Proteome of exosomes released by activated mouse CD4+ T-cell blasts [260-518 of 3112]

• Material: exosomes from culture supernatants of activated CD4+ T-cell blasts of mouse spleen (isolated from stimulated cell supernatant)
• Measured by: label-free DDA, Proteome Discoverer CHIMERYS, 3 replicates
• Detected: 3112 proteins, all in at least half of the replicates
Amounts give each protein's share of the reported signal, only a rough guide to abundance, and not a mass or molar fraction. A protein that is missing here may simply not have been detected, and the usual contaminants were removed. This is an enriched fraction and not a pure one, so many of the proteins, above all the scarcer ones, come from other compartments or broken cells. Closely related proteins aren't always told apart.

| rank | symbol | protein id | abundance (ppm) | seen in |
| --- | --- | --- | --- | --- |
| 260 | Lck | P06240 | 460 | 3/3 |
| 261 | Tk1 | P04184 | 460 | 3/3 |
| 262 | Fmnl1 | Q9JL26 | 460 | 3/3 |
| 263 | Sltm | Q8CH25 | 460 | 3/3 |
| 264 | Hnrnpa2b1 | O88569 | 450 | 3/3 |
| 265 | Lnpep | Q8C129 | 450 | 3/3 |
| 266 | Anxa7 | Q07076 | 450 | 3/3 |
| 267 | Cd3g | P11942 | 450 | 3/3 |
| 268 | Mapk1 | P63085 | 450 | 3/3 |
| 269 | Arf5 | P84084 | 440 | 3/3 |
| 270 | Cd37 | Q61470 | 440 | 3/3 |
| 271 | Cd69 | P37217 | 440 | 3/3 |
| 272 | Itga6 | Q61739 | 440 | 3/3 |
| 273 | Icam2 | P35330 | 440 | 3/3 |
| 274 | P4hb | P09103 | 440 | 3/3 |
| 275 | Cd9 | P40240 | 430 | 3/3 |
| 276 | Slc1a5 | P51912 | 430 | 3/3 |
| 277 | Fermt3 | Q8K1B8 | 430 | 3/3 |
| 278 | Rab7a | P51150 | 430 | 3/3 |
| 279 | Eif4a1 | P60843 | 420 | 3/3 |
| 280 | Eml4 | Q3UMY5 | 420 | 3/3 |
| 281 | Cib1 | Q9Z0F4 | 420 | 3/3 |
| 282 | Mcm3 | P25206 | 410 | 3/3 |
| 283 | Flot1 | O08917 | 410 | 3/3 |
| 284 | Itgb3 | O54890 | 410 | 3/3 |
| 285 | Naa10 | Q9QY36 | 410 | 3/3 |
| 286 | Rplp0 | P14869 | 410 | 3/3 |
| 287 | Tnfsf11 | O35235 | 400 | 3/3 |
| 288 | Tgtp2 | Q3T9E4 | 400 | 3/3 |
| 289 | Chmp2a | Q9DB34 | 400 | 3/3 |
| 290 | Stx4 | P70452 | 400 | 3/3 |
| 291 | Fbl | P35550 | 400 | 3/3 |
| 292 | Slc29a1 | Q9JIM1 | 400 | 3/3 |
| 293 | Anxa4 | P97429 | 390 | 3/3 |
| 294 | Twf2 | Q9Z0P5 | 390 | 3/3 |
| 295 | Rpl10 | Q6ZWV3 | 390 | 3/3 |
| 296 | Top2a | Q01320 | 390 | 3/3 |
| 297 | Cct4 | P80315 | 390 | 3/3 |
| 298 | Syncrip | Q7TMK9 | 390 | 3/3 |
| 299 | Epb41 | P48193 | 390 | 3/3 |
| 300 | Prdx1 | P35700 | 390 | 3/3 |
| 301 | Gcn1 | E9PVA8 | 390 | 3/3 |
| 302 | Srsf5 | O35326 | 380 | 3/3 |
| 303 | Dnaja1 | P63037 | 380 | 3/3 |
| 304 | Cct7 | P80313 | 380 | 3/3 |
| 305 | Prpf8 | Q99PV0 | 380 | 3/3 |
| 306 | Gzmc | P08882 | 380 | 3/3 |
| 307 | Cct8 | P42932 | 380 | 3/3 |
| 308 | Hnrnpm | Q9D0E1 | 380 | 3/3 |
| 309 | H1-3 | P43277 | 380 | 3/3 |
| 310 | Sema4a | Q62178 | 380 | 3/3 |
| 311 | Bst2 | Q8R2Q8 | 370 | 3/3 |
| 312 | Arf1 | P84078 | 370 | 3/3 |
| 313 | Rps8 | P62242 | 370 | 3/3 |
| 314 | Cad | B2RQC6 | 370 | 3/3 |
| 315 | Mfge8 | P21956 | 370 | 3/3 |
| 316 | Ass1 | P16460 | 370 | 3/3 |
| 317 | Cd3e | P22646 | 370 | 3/3 |
| 318 | Copb2 | O55029 | 370 | 3/3 |
| 319 | Pacsin2 | Q9WVE8 | 360 | 3/3 |
| 320 | Rpl17 | Q9CPR4 | 360 | 3/3 |
| 321 | Cct2 | P80314 | 360 | 3/3 |
| 322 | Cct5 | P80316 | 360 | 3/3 |
| 323 | Ahcy | P50247 | 360 | 3/3 |
| 324 | Calr | P14211 | 360 | 3/3 |
| 325 | Rab1b | Q9D1G1 | 360 | 3/3 |
| 326 | Sfpq | Q8VIJ6 | 360 | 3/3 |
| 327 | Rpl21 | O09167 | 350 | 3/3 |
| 328 | P10404 | P10404 | 350 | 3/3 |
| 329 | Chordc1 | Q9D1P4 | 350 | 3/3 |
| 330 | Plec | Q9QXS1 | 350 | 3/3 |
| 331 | Esyt2 | Q3TZZ7 | 350 | 3/3 |
| 332 | Brox | Q8K2Q7 | 350 | 3/3 |
| 333 | Exoc2 | Q9D4H1 | 340 | 3/3 |
| 334 | Igf2r | Q07113 | 340 | 3/3 |
| 335 | Ywhag | P61982 | 340 | 3/3 |
| 336 | Gnas | Q6R0H7 | 340 | 3/3 |
| 337 | Rpl15 | Q9CZM2 | 340 | 3/3 |
| 338 | Sqstm1 | Q64337 | 340 | 3/3 |
| 339 | Ms4a6b | Q99N09 | 340 | 3/3 |
| 340 | Dock10 | Q8BZN6 | 340 | 3/3 |
| 341 | Epb41l2 | O70318 | 340 | 3/3 |
| 342 | Arpc4 | P59999 | 340 | 3/3 |
| 343 | Pdia4 | P08003 | 340 | 3/3 |
| 344 | Txn | P10639 | 330 | 3/3 |
| 345 | Nme1 | P15532 | 330 | 3/3 |
| 346 | Rpl14 | Q9CR57 | 330 | 3/3 |
| 347 | Psme2 | P97372 | 330 | 3/3 |
| 348 | Tnfrsf9 | P20334 | 330 | 3/3 |
| 349 | Exosc4 | Q921I9 | 330 | 3/3 |
| 350 | Sptan1 | P16546 | 330 | 3/3 |
| 351 | Ap2m1 | P84091 | 330 | 3/3 |
| 352 | Rps3 | P62908 | 330 | 3/3 |
| 353 | Utp4 | Q8R2N2 | 330 | 3/3 |
| 354 | Atp11b | Q6DFW5 | 330 | 3/3 |
| 355 | Stip1 | Q60864 | 330 | 3/3 |
| 356 | Iqgap2 | Q3UQ44 | 320 | 3/3 |
| 357 | Rps5 | P97461 | 320 | 3/3 |
| 358 | Phgdh | Q61753 | 320 | 3/3 |
| 359 | Actr2 | P61161 | 320 | 3/3 |
| 360 | Cd6 | Q61003 | 320 | 3/3 |
| 361 | Rpl6 | P47911 | 320 | 3/3 |
| 362 | Pa2g4 | P50580 | 320 | 3/3 |
| 363 | Slc7a1 | Q09143 | 320 | 3/3 |
| 364 | Pcna | P17918 | 320 | 3/3 |
| 365 | Ddx3x | Q62167 | 320 | 3/3 |
| 366 | Pold2 | O35654 | 310 | 3/3 |
| 367 | Lgals1 | P16045 | 310 | 3/3 |
| 368 | Slc6a6 | O35316 | 310 | 3/3 |
| 369 | Srsf3 | P84104 | 300 | 3/3 |
| 370 | Golm1 | Q91XA2 | 300 | 3/3 |
| 371 | Myo1c | Q9WTI7 | 300 | 3/3 |
| 372 | Abcb1b | P06795 | 300 | 3/3 |
| 373 | Gpr183 | Q3U6B2 | 300 | 2/3 |
| 374 | Septin11 | Q8C1B7 | 300 | 3/3 |
| 375 | Bcs1l | Q9CZP5 | 300 | 3/3 |
| 376 | Tagln2 | Q9WVA4 | 300 | 3/3 |
| 377 | Pum3 | Q8BKS9 | 300 | 3/3 |
| 378 | Mrps25 | Q9D125 | 300 | 2/3 |
| 379 | Pdcd10 | Q8VE70 | 300 | 3/3 |
| 380 | Gltp | Q9JL62 | 290 | 3/3 |
| 381 | Ifitm3 | Q9CQW9 | 290 | 3/3 |
| 382 | Cep170 | Q6A065 | 290 | 3/3 |
| 383 | Tmem30a | Q8VEK0 | 290 | 3/3 |
| 384 | Rps16 | P14131 | 290 | 3/3 |
| 385 | Hsd17b4 | P51660 | 290 | 3/3 |
| 386 | Myl6 | Q60605 | 290 | 3/3 |
| 387 | Hspd1 | P63038 | 290 | 3/3 |
| 388 | Rap2a | Q80ZJ1 | 280 | 3/3 |
| 389 | Ptpn6 | P29351 | 280 | 3/3 |
| 390 | Ppp1ca | P62137 | 280 | 3/3 |
| 391 | Taldo1 | Q93092 | 280 | 3/3 |
| 392 | Atp5f1a | Q03265 | 280 | 3/3 |
| 393 | Spcs2 | Q9CYN2 | 270 | 3/3 |
| 394 | Nod1 | Q8BHB0 | 270 | 3/3 |
| 395 | Elmo1 | Q8BPU7 | 270 | 3/3 |
| 396 | Dock2 | Q8C3J5 | 270 | 3/3 |
| 397 | Rpn1 | Q91YQ5 | 270 | 3/3 |
| 398 | Jaml | Q80UL9 | 270 | 3/3 |
| 399 | Dnm2 | P39054 | 270 | 3/3 |
| 400 | Raly | Q64012 | 270 | 3/3 |
| 401 | Ncstn | P57716 | 270 | 3/3 |
| 402 | Gimap4 | Q99JY3 | 270 | 3/3 |
| 403 | Hnrnpl | Q8R081 | 270 | 3/3 |
| 404 | Eif2s3x | Q9Z0N1 | 270 | 3/3 |
| 405 | Bcap31 | Q61335 | 270 | 3/3 |
| 406 | Capg | P24452 | 260 | 3/3 |
| 407 | Msh6 | P54276 | 260 | 3/3 |
| 408 | Cct6a | P80317 | 260 | 3/3 |
| 409 | Copa | Q8CIE6 | 260 | 3/3 |
| 410 | Gzma | P11032 | 260 | 3/3 |
| 411 | Grb2 | Q60631 | 260 | 3/3 |
| 412 | Gnb1 | P62874 | 260 | 3/3 |
| 413 | Flot2 | Q60634 | 250 | 3/3 |
| 414 | Commd3 | Q63829 | 250 | 3/3 |
| 415 | Gmip | Q6PGG2 | 250 | 3/3 |
| 416 | Ywhaq | P68254 | 250 | 3/3 |
| 417 | Ap2a1 | P17426 | 250 | 3/3 |
| 418 | Os9 | Q8K2C7 | 250 | 3/3 |
| 419 | Klhl6 | Q6V595 | 250 | 3/3 |
| 420 | Dock8 | Q8C147 | 250 | 3/3 |
| 421 | Ywhab | Q9CQV8 | 250 | 3/3 |
| 422 | Larp1 | Q6ZQ58 | 250 | 3/3 |
| 423 | Gpd2 | Q64521 | 250 | 3/3 |
| 424 | Tcp1 | P11983 | 250 | 3/3 |
| 425 | Cblb | Q3TTA7 | 250 | 3/3 |
| 426 | Slamf1 | Q9QUM4 | 250 | 3/3 |
| 427 | H1-5 | P43276 | 250 | 3/3 |
| 428 | Actl6a | Q9Z2N8 | 240 | 3/3 |
| 429 | Wnk1 | P83741 | 240 | 3/3 |
| 430 | Ttyh3 | Q6P5F7 | 240 | 3/3 |
| 431 | Mybbp1a | Q7TPV4 | 240 | 3/3 |
| 432 | Uchl1 | Q9R0P9 | 240 | 3/3 |
| 433 | Capza2 | P47754 | 240 | 3/3 |
| 434 | Taok3 | Q8BYC6 | 230 | 3/3 |
| 435 | Sh3bgrl3 | Q91VW3 | 230 | 3/3 |
| 436 | Atp6v1b2 | P62814 | 230 | 3/3 |
| 437 | Hnrnpk | P61979 | 230 | 3/3 |
| 438 | Igf2bp3 | Q9CPN8 | 230 | 3/3 |
| 439 | Tmed10 | Q9D1D4 | 230 | 3/3 |
| 440 | Cyrib | Q921M7 | 230 | 3/3 |
| 441 | Mki67 | E9PVX6 | 230 | 3/3 |
| 442 | Rpl11 | Q9CXW4 | 230 | 3/3 |
| 443 | Hprt1 | P00493 | 230 | 3/3 |
| 444 | Rpl13 | P47963 | 230 | 3/3 |
| 445 | Icos | Q9WVS0 | 230 | 3/3 |
| 446 | Dhx9 | O70133 | 230 | 3/3 |
| 447 | Cpne1 | Q8C166 | 230 | 3/3 |
| 448 | Srgap2 | Q91Z67 | 220 | 3/3 |
| 449 | Gart | Q64737 | 220 | 3/3 |
| 450 | Asap2 | Q7SIG6 | 220 | 3/3 |
| 451 | Rpl30 | P62889 | 220 | 3/3 |
| 452 | Tspan14 | Q8QZY6 | 220 | 3/3 |
| 453 | Top2b | Q64511 | 220 | 3/3 |
| 454 | Akr1b1 | P45376 | 220 | 3/3 |
| 455 | Rps6 | P62754 | 220 | 3/3 |
| 456 | Psma4 | Q9R1P0 | 220 | 3/3 |
| 457 | Ptbp1 | P17225 | 220 | 3/3 |
| 458 | Cd84 | Q18PI6 | 220 | 3/3 |
| 459 | H2-Q8 | P14430 | 220 | 3/3 |
| 460 | Sptbn1 | Q62261 | 220 | 3/3 |
| 461 | Stxbp3 | Q60770 | 220 | 3/3 |
| 462 | Eif3l | Q8QZY1 | 220 | 3/3 |
| 463 | Kpnb1 | P70168 | 210 | 3/3 |
| 464 | Ddx21 | Q9JIK5 | 210 | 3/3 |
| 465 | Ecpas | Q6PDI5 | 210 | 3/3 |
| 466 | Pitpnm1 | O35954 | 210 | 3/3 |
| 467 | Dock11 | A2AF47 | 210 | 3/3 |
| 468 | Tbc1d10a | P58802 | 210 | 3/3 |
| 469 | Cand1 | Q6ZQ38 | 210 | 3/3 |
| 470 | Dars1 | Q922B2 | 210 | 3/3 |
| 471 | Hspa4 | Q61316 | 210 | 3/3 |
| 472 | Coro1b | Q9WUM3 | 210 | 3/3 |
| 473 | Nup37 | Q9CWU9 | 210 | 3/3 |
| 474 | Pstpip1 | P97814 | 200 | 3/3 |
| 475 | Pgd | Q9DCD0 | 200 | 3/3 |
| 476 | QNG1 | G3X8U3 | 200 | 3/3 |
| 477 | Lamp1 | P11438 | 200 | 3/3 |
| 478 | Map4k4 | P97820 | 200 | 3/3 |
| 479 | Rala | P63321 | 200 | 3/3 |
| 480 | Srsf6 | Q3TWW8 | 200 | 3/3 |
| 481 | Iigp1 | Q9QZ85 | 200 | 3/3 |
| 482 | Psmc2 | P46471 | 200 | 3/3 |
| 483 | Atic | Q9CWJ9 | 200 | 3/3 |
| 484 | Dnajb6 | O54946 | 200 | 3/3 |
| 485 | Ptgfrn | Q9WV91 | 200 | 3/3 |
| 486 | Tspan4 | Q9DCK3 | 200 | 3/3 |
| 487 | Ipo5 | Q8BKC5 | 200 | 3/3 |
| 488 | Tnik | P83510 | 200 | 3/3 |
| 489 | Akr7a2 | Q8CG76 | 200 | 3/3 |
| 490 | Notch2 | O35516 | 200 | 3/3 |
| 491 | Rpl36a | P83882 | 200 | 3/3 |
| 492 | Npc2 | Q9Z0J0 | 200 | 3/3 |
| 493 | Q8C708 | Q8C708 | 200 | 3/3 |
| 494 | Pcbp2 | Q61990 | 190 | 3/3 |
| 495 | Ddx46 | Q569Z5 | 190 | 3/3 |
| 496 | Nono | Q99K48 | 190 | 3/3 |
| 497 | Vapb | Q9QY76 | 190 | 3/3 |
| 498 | Tpp2 | Q64514 | 190 | 3/3 |
| 499 | Pecam1 | Q08481 | 190 | 3/3 |
| 500 | Ppp1cc | P63087 | 190 | 3/3 |
| 501 | Slc30a7 | Q9JKN1 | 190 | 3/3 |
| 502 | Rps26 | P62855 | 190 | 3/3 |
| 503 | Rpsa | P14206 | 190 | 3/3 |
| 504 | Rpl10a | P53026 | 190 | 3/3 |
| 505 | Park7 | Q99LX0 | 180 | 3/3 |
| 506 | Ap1b1 | O35643 | 180 | 3/3 |
| 507 | Shmt2 | Q9CZN7 | 180 | 3/3 |
| 508 | H2-Q7 | P14429 | 180 | 3/3 |
| 509 | Cnn2 | Q08093 | 180 | 3/3 |
| 510 | Snrpd2 | P62317 | 180 | 3/3 |
| 511 | Tmc8 | Q7TN58 | 180 | 3/3 |
| 512 | Ogn | Q62000 | 180 | 3/3 |
| 513 | Kif23 | E9Q5G3 | 180 | 3/3 |
| 514 | Araf | P04627 | 180 | 3/3 |
| 515 | Pabpc1 | P29341 | 180 | 3/3 |
| 516 | Vsir | Q9D659 | 180 | 3/3 |
| 517 | Arhgdia | Q99PT1 | 180 | 3/3 |
| 518 | Rps14 | P62264 | 180 | 3/3 |